# ZMO0637, Flagellum-specific ATP synthase, Zymomonas mobilis

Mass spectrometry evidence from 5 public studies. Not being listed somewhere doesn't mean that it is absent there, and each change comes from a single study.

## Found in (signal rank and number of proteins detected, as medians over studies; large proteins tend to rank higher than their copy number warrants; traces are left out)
• cultured cells — #540 of 1500 (5 studies, 390 to 860)

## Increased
• oxygen exposure for 120 min vs anaerobic time zero — Zymomonas mobilis ZM4 cultures in minimal glucose medium — 1.7× (n=3)
• minimal vs rich medium, anaerobic, growth phase — Zymomonas mobilis ZM4 cells grown in minimal medium with glucose vs Zymomonas mobilis ZM4 cells grown in rich medium with glucose — 1.6× (n=3)
• minimal vs rich medium, anaerobic, stationary phase — Zymomonas mobilis ZM4 cells grown in minimal medium with glucose vs Zymomonas mobilis ZM4 cells grown in rich medium with glucose — 1.8× (n=3)
• 0.3 M ethanol vs untreated minimal medium — Zymomonas mobilis ZM4 cultures grown anaerobically — 1.6× (n=3)
• 0.6 M ethanol vs untreated minimal medium — Zymomonas mobilis ZM4 cultures grown anaerobically — 1.6× (n=3)
• 0.8 M ethanol vs untreated minimal medium — Zymomonas mobilis ZM4 cultures grown anaerobically — 1.7× (n=3)

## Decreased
• cellobiose-adapted growth vs glucose growth — cell pellets of Zymomonas mobilis ZM4 expressing Caulobacter crescentus glycosyl hydrolase GH3 — 3.3× (n=3)
• sucrose-adapted growth vs glucose growth — cell pellets of Zymomonas mobilis ZM4 expressing Caulobacter crescentus glycosyl hydrolase GH3 — 1.8× (n=3)
• sucrose-adapted growth vs glucose growth — extracellular fraction (culture supernatant) of Zymomonas mobilis ZM4 expressing Caulobacter crescentus glycosyl hydrolase GH3 — 1.8× (n=3)
• 6 h vs first sample during ammonium-limited shift to N2 fixation — anaerobic minimal-medium cultures of Zymomonas mobilis ZM4 grown on glucose — 1.8× (n=3)
• 100% hydrolysate vs minimal medium — Zymomonas mobilis ZM4 cultures grown anaerobically — 1.6× (n=3)
• 0.15 M isobutanol vs untreated minimal medium — Zymomonas mobilis ZM4 cultures grown anaerobically — 2.3× (n=4)